# Peroxisome biogenesis protein 22 (PEX22), Arabidopsis thaliana [Q9LSX7]

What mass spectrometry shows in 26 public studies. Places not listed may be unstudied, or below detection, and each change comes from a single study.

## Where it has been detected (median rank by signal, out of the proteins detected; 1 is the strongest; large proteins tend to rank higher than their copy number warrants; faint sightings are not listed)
- seed | #2400 of 7800 (1 study)
- seedling | #2000 of 4400 (4 studies, 1900 to 2500)
- cell suspension culture | #2300 of 4800 (1 study)
- shoot | #2700 of 6100 (2 studies, 2400 to 3000)
- cultured cells | #2400 of 4700 (2 studies, 1200 to 3600)
- root | #2800 of 5700 (6 studies, 1800 to 3700)
- whole plant | #2700 of 4600 (5 studies, 1300 to 3800)
- leaf | #2600 of 4300 (1 study)
- leaf epidermis | #2500 of 3700 (1 study)

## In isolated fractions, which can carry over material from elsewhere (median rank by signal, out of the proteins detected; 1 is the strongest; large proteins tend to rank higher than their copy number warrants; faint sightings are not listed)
- seed, polysomes | #1200 of 5300 (1 study)

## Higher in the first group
- pNHP1 line vs wild type — leaves of 28-day-old Arabidopsis thaliana plants — 2.2x (n=3)
- pNHP2 line vs wild type — leaves of 28-day-old Arabidopsis thaliana plants — 2.4x (n=3)
- nitrogen starvation vs control with nitrogen — Arabidopsis thaliana Col-0 plants — 1.7x (n=4)
- nitrogen starvation vs control with nitrogen, in atg8 nine-gene mutant — Arabidopsis thaliana plants — 2.3x (n=4)

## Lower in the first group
- 72 h white light vs 0 h (etiolated) — whole seedlings of Arabidopsis thaliana Col-0 grown 3 days in the dark — 2.5x (n=3)
- 96 h white light vs 0 h (etiolated) — whole seedlings of Arabidopsis thaliana Col-0 grown 3 days in the dark — 6.3x (n=3)

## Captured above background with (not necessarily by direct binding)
- CASP1-TurboID vs plasma membrane TurboID (SYP122) — streptavidin pull-downs from roots of Arabidopsis thaliana seedlings fed biotin — 7.2x (n=3)
- GBPL3-TurboID-3HA pull-down vs wild-type control pull-down — streptavidin pull-downs from biotin-treated 7-day-old Arabidopsis thaliana seedlings — 8.6x (n=2)
- PNET1-TurboID pull-down vs wild type — streptavidin pull-downs of biotinylated proteins from 4-day-old Arabidopsis thaliana seedlings — quantified only in PNET1-TurboID (n=2)